DG O-36:5

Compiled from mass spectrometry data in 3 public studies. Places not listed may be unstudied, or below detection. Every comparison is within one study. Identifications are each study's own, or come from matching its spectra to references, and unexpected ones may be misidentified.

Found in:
- skeletal muscle (Danio rerio) [1 study]
- A375 cells (Homo sapiens) [1 study]
- MIA PaCa-2 cells (Homo sapiens) [1 study]